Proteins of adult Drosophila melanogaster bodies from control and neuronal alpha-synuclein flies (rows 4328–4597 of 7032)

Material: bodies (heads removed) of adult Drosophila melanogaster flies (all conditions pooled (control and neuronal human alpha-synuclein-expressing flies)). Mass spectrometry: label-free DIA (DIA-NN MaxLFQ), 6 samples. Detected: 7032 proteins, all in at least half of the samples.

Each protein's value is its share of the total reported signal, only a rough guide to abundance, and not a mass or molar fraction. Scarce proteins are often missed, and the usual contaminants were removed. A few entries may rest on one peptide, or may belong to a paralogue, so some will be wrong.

gene	name	share (ppm)
dSLC5A2	GH10366p	11
CG30182	GEO02130p1	11
CG42822-RA	RT08037p2	11
Snap29	LD03592p	11
Gcn2	Gcn2, isoform C	11
Mondo	LD38259p	11
CT18701	Cubilin 2	11
Dmel\CG12121	RE59932p	11
Mvd	Diphosphomevalonate decarboxylase	11
Dmel\CG8441	LD38910p	11
Hgsnat	Heparan-alpha-glucosaminide N-acetyltransferase, isoform A	11
heix	UbiA prenyltransferase domain-containing protein 1 homolog	11
Dmel\CG31140	Diacylglycerol kinase	11
mIF3	Mitochondrial translation initiation factor 3, isoform C	11
Dmel\CG8237	LD27256p	11
Pi3K68D	Phosphatidylinositol-4-phosphate 3-kinase	11
Dmel\CG14450	RE67859p	11
ZnT35C	RE54080p	11
abs	ATP-dependent RNA helicase abstrakt	11
U4-U6-60K	SD09427p	11
Dmel\CG32225	Lysosome-associated membrane glycoprotein 2-like luminal domain-containing protein	11
Dmel\CG4612	LD36772p	11
Dmel\CG13978	GPI ethanolamine phosphate transferase 1	11
MED14	Mediator of RNA polymerase II transcription subunit 14	11
Arfrp1	ADP-ribosylation factor related protein 1	11
Cul5	Cullin 5	11
MFS17	Major facilitator superfamily transporter 17, isoform F	10
Dmel\CG10195	RE56218p	10
Spag1	Spag1 axonemal dynein assembly factor	10
DCTN5-p25	Dynactin 5, p25 subunit	10
CG7083	PHAF1 protein CG7083	10
CAH16	Carbonic anhydrase	10
CG11935	palmitoyl-protein hydrolase	10
Fdx1	Adrenodoxin-like protein 1, mitochondrial	10
GramD1B	GRAM domain containing 1B, isoform E	10
Dmel\CG15210	Uncharacterized protein	10
Dmel\CG32196	Gamma-glutamylcyclotransferase	10
Mct1	EG:103B4.3 protein	10
RpI1	DNA-directed RNA polymerase I subunit RPA1	10
Sec15	Exocyst complex component 6	10
Dmel\CG17122	Cilia- and flagella-associated protein 157	10
Fibp	Fibp, isoform K	10
DnaJ-60	DnaJ-like protein 60	10
Tsp42El	Tetraspanin	10
Tssk	AT25266p	10
FoxK	Forkhead box K, isoform N	10
ema	Protein CLEC16A homolog	10
Trs20	Probable trafficking protein particle complex subunit 2	10
Pi3K92E	PI-3 kinase	10
FRG1	Protein FRG1 homolog	10
Smyd5	Protein-lysine N-trimethyltransferase SMYD5	10
Dmel\CG13177	FI16906p1	10
Tcs5	Non-specific serine/threonine protein kinase	10
BomBc2	Bomanin bicipital 2, isoform A	10
Tsp42En	Tetraspanin	10
AlkB	AlkB, isoform A	10
Pih1D1	PIH1 domain containing 1, isoform D	10
XNP	Transcriptional regulator ATRX homolog	10
mtm	Phosphatidylinositol-3,5-bisphosphate 3-phosphatase	10
EG:34F3.5	EG:34F3.5 protein	10
Dmel\CG4021	KH domain-containing protein	10
Cyp6u1	Probable cytochrome P450 6u1	10
BcDNA:SD10385	Solute carrier family 66 member 2	10
nAChRbeta3	Nicotinic acetylcholine receptor beta 3 (Dbeta3) subunit	10
CG7096	GH08336p	10
CG8278	GH17930p	10
Eato	Engulfment ABC transporter in the ovary, isoform B	10
Dmel\CG4610	Protein MTO1 homolog, mitochondrial	10
AIMP3	AaRS-interacting multifunctional protein 3	10
Polr2H	DNA-directed RNA polymerases I, II, and III subunit RPABC3	10
Dmel\CG7387	CG7387 protein	10
mud	Mushroom body defect, isoform H	10
Upf2	RE04053p	10
CG4743	S-adenosylmethionine mitochondrial carrier protein homolog	10
Srx	Sulfiredoxin	10
mats	MOB kinase activator-like 1	10
mip120	Protein lin-54 homolog	10
ncm	Pre-mRNA-splicing factor CWC22 homolog	10
MRG15	NuA4 complex subunit EAF3 homolog	10
CG5579	Glutathione transferase	10
TfIIB	Transcription initiation factor IIB	10
Secp43	tRNA selenocysteine 1-associated protein 1	10
Sec5	Exocyst complex component 2	10
Dmel\CG2641	FI24305p1	10
mrj	Mrj, isoform E	10
CG5902	Uncharacterized protein CG5902	10
Dmel\CG14297	Acid phosphatase	10
Dmel\CG8785	GH04538p	10
Pcif1	FI17508p1	10
su(f)	Protein suppressor of forked	10
Psn	Presenilin homolog	10
Cen	Centrocortin, isoform A	10
Dmel\CG30195	GEO07239p1	10
Rrp45	Exosome complex component RRP45	10
CG4364	Pescadillo homolog	10
GH05741	Carboxylic ester hydrolase	10
GH20028p	NFX1-type zinc finger-containing protein 1	10
CG7477	RE59232p	10
Pfdn2	Probable prefoldin subunit 2	10
DNAlig3	DNA ligase	10
mask	Ankyrin repeat and KH domain-containing protein mask	10
Fbl6	F-box and leucine-rich repeat protein 6, isoform A	10
l(3)neo7	U6 snRNA-associated Sm-like protein LSm8	10
Rpn12R	26S proteasome non-ATPase regulatory subunit 8	10
Nup43	Nucleoporin 43kD	10
hyd	E3 ubiquitin-protein ligase hyd	10
Dmel\CG43055	C-type lectin domain-containing protein	10
flfl	Serine/threonine-protein phosphatase 4 regulatory subunit 3	10
Syx8	Syntaxin 8	10
Obp57a	General odorant-binding protein 57a	10
CG18675	Cilia- and flagella-associated protein 298	10
Dmel\CG14763	AT23443p	10
Dmel\CG12910	Glycosyltransferase family 92 protein	10
Dmel\CG11710	Uncharacterized protein, isoform B	10
MED16	Mediator of RNA polymerase II transcription subunit 16	10
Dmel\CG32483	Retinoid-inducible serine carboxypeptidase	10
Dmel\CG7295	Uncharacterized protein, isoform A	10
Tim8	Mitochondrial import inner membrane translocase subunit Tim8	10
Dmel\CG9173	Uncharacterized protein	10
Dmel\CG10916	LD46221p	10
TfIIA-L	Transcription initiation factor IIA subunit 1	10
CG30010	UPF0598 protein CG30010	10
Dmel\CG43397	Uncharacterized protein, isoform A	10
GPHR	Golgi pH regulator	10
Oatp58Db	Solute carrier organic anion transporter family member	10
Ucp4C	Mitochondrial uncoupling protein 4C	10
mal	Molybdenum cofactor sulfurase	10
CG6448	Uncharacterized protein, isoform K	10
Dmel\CG3358	Deoxyribonuclease TATDN1	10
modSP	Modular serine protease	10
Dd	CTD nuclear envelope phosphatase 1 homolog	10
CG4346	Phosphatidylcholine 2-acylhydrolase	9.9
anon-WO0140519.6	Peptidase S1 domain-containing protein	9.9
l(2)k09848	LD47540p	9.9
Sk1	sphingosine kinase	9.9
NtR	NtR, isoform A	9.9
Menl-2	Malic enzyme like-2, isoform A	9.9
Uxs	UDP-glucuronate decarboxylase	9.9
ytr	U4/U6.U5 small nuclear ribonucleoprotein 27 kDa protein	9.9
March5	E3 ubiquitin-protein ligase MARCHF5	9.9
Dmel\CG5783	GH05617p	9.9
sinu	Sinuous	9.9
Ctu2	Cytoplasmic tRNA 2-thiolation protein 2	9.9
Dmel\CG8578	LD07988p	9.9
Dmel\CG13843	AT09144p	9.9
MEP-1	MEP-1, isoform A	9.9
Rrp4	Ribosomal RNA-processing protein 4	9.9
drn	Doctor no, isoform B	9.9
Dmel\CG1172	RE42193p	9.9
Dmel\CG3106	GH10201p	9.9
Dmel\CG11807	SD03973p	9.9
Obp56a	General odorant-binding protein 56a	9.9
prod	Regulatory protein zeste	9.8
Dmel\CG33181	Uncharacterized protein, isoform C	9.8
Tcs4	Probable tRNA N6-adenosine threonylcarbamoyltransferase, mitochondrial	9.8
Dmel\CG7011	Endoplasmic reticulum-Golgi intermediate compartment protein 3	9.8
TfIIFalpha	General transcription factor IIF subunit 1	9.8
CG3376-RA	Sphingomyelin phosphodiesterase	9.8
CG12604	Uncharacterized protein, isoform D	9.8
SREBP	LP12374p	9.8
GstD8	Glutathione S transferase D8	9.8
Dmel\CG10062	FXNA-like protease	9.8
lolal	Longitudinals lacking protein-like	9.8
CG18512	Uncharacterized protein, isoform B	9.8
kis	Kismet, isoform C	9.8
ArgRS-m	Arginyl-tRNA synthetase	9.8
Dmel\CG6144	LD37206p	9.8
anon-WO0140519.190	CG18418 protein	9.7
Cht5	Chitinase 5	9.7
rumi	O-glucosyltransferase rumi	9.7
eIF4EHP	Eukaryotic translation initiation factor 4E homologous protein, isoform B	9.7
Myt1	Membrane-associated tyrosine- and threonine-specific cdc2-inhibitory kinase	9.7
Dmel\CG4287	GH08991p	9.7
Csk	Tyrosine-protein kinase	9.7
galla-1	MIP18 family protein galla-1	9.7
BcDNA:AT31258	Receptor expression-enhancing protein	9.7
Dmel\CG1890	Tubulin-specific chaperone A	9.7
Dmel\CG14676	IP07793p	9.7
Dmel\CG15116	Glutathione peroxidase	9.7
HisT	Choline/ethanolamine transporter FLVCR1	9.7
BEST:HL05962	RE35124p	9.7
Dmel\CG42869	Uncharacterized protein	9.7
Alp5	Alkaline phosphatase	9.7
anon-EST:fe2A9	Uncharacterized protein, isoform A	9.7
Sin1	Stress-activated map kinase-interacting protein 1	9.7
S2P	Endopeptidase S2P	9.7
CG10982	Uncharacterized protein, isoform B	9.7
Use1	Vesicle transport protein USE1	9.6
fliI	Protein flightless-1	9.6
Dmel\CG31810	RE06583p	9.6
bs19e04.y1	AT11120p	9.6
fipi	Factor of interpulse interval	9.6
sif	Protein still life, isoform SIF type 1	9.6
Cpsf100	Probable cleavage and polyadenylation specificity factor subunit 2	9.6
crb	Protein crumbs	9.6
BG:DS00365.1	Aminopeptidase	9.6
AANATL2	Arylalkylamine N-acetyltransferase-like 2	9.6
Usp8	Ubiquitin carboxyl-terminal hydrolase	9.6
MICU1	Calcium uptake protein 1 homolog, mitochondrial	9.6
ATPsynCF6L	ATP synthase-coupling factor 6, mitochondrial	9.6
Edem2	alpha-1,2-Mannosidase	9.6
Dmel\CG17883	RE60063p	9.6
Minos1c	MICOS complex subunit MIC10	9.6
Dmel\CG7276	Tctex1 domain-containing protein 2	9.6
GalT1	Hexosyltransferase	9.6
Dmel\CG3199	FI08034p	9.6
Cyp311a1	Probable cytochrome P450 311a1	9.6
bon	Bonus, isoform C	9.5
Dmel\CG2681	E3 ubiquitin-protein ligase	9.5
Cpr73D	Cuticular protein 73D, isoform B	9.5
DJ-1alpha	Protein DJ-1alpha	9.5
Cyp9b1	Cytochrome P450 9b1	9.5
Dmel\CG4301	Phospholipid-transporting ATPase	9.5
Pak	Serine/threonine-protein kinase Pak	9.5
bs26g12.y1	SVWC domain-containing protein	9.5
Dmel\CG5539	Receptor expression-enhancing protein	9.5
Rbp9	RNA-binding protein 9, isoform J	9.5
SecCl	pH-sensitive chloride channel 2	9.5
GlcAT-I	Galactosylgalactosylxylosylprotein 3-beta-glucuronosyltransferase I	9.5
eIF3g2	Eukaryotic translation initiation factor 3 subunit G-2	9.5
Dmel\CG12035	FI21946p1	9.5
IntS11	Integrator complex subunit 11	9.5
gry	Trafficking protein particle complex subunit 11	9.5
Nipped-B	Nipped-B protein	9.5
Cpr57A	Cuticular protein 57A, isoform A	9.5
Dci	Dodecenoyl-CoA delta-isomerase	9.5
hpo	Serine/threonine-protein kinase hippo	9.5
lace	serine C-palmitoyltransferase	9.5
Dmel\CG13337	Uncharacterized protein, isoform A	9.5
Est-Q	Carboxylic ester hydrolase	9.4
Ac3	Adenylate cyclase type 3	9.4
Nepl13	Neprilysin-like 13	9.4
vanin-like	Vanin-like protein 1	9.4
Dmel\CG42471	Seminal fluid protein	9.4
euc	Eucalyptus, isoform B	9.4
Dmel\CG10211	LD42267p	9.4
Tret1l	Trehalose transporter 1-like protein	9.4
cue	Protein cueball	9.4
Dmel\CG4955	GH27756p	9.4
Dmel\CG16756	lysozyme	9.4
Dmel\CG15611	Uncharacterized protein, isoform A	9.4
Gbs-70E	Protein phosphatase 1 regulatory subunit	9.4
fusl	Fuseless, isoform A	9.4
Art7	Protein arginine N-methyltransferase 7	9.4
Tao	Serine/threonine-protein kinase Tao	9.4
Dmel\CG43092	Uncharacterized protein	9.4
ntc	Protein nutcracker	9.4
Dmel\CG11600	Lipase	9.4
Nct	Nicastrin	9.4
Cnot4	CCR4-NOT transcription complex subunit 4, isoform K	9.4
ATP7	P-type Cu(+) transporter	9.4
Sema1b	MIP07328p	9.4
TBPH	TAR DNA-binding protein 43	9.4
Snr1	GH08712p	9.4
indra	Zinc finger protein indra	9.4
Mtmr6	Phosphatidylinositol-3-phosphate phosphatase	9.4
qkr58E-3	QKR58E-3	9.3
GalT4	LD29807p	9.3
Dmel\CG7737	Uncharacterized protein, isoform B	9.3
Cerk	Ceramide kinase, isoform A	9.3
CG43427	Uncharacterized protein CG43427	9.3
Dmel\CG13501	IP10558p	9.3
Dmel\CG1146	GH12037p	9.3
Crtp	Caldesmon-related protein	9.3
Dmel\CG9701	Cytosolic beta-glucosidase	9.3
Nckx30C	Sodium/potassium/calcium exchanger Nckx30C	9.3
pit	Probable ATP-dependent RNA helicase pitchoune	9.3
LpR2	Very low-density lipoprotein receptor	9.3
Hip14	Palmitoyltransferase Hip14	9.3
SLC22A	RE69557p	9.3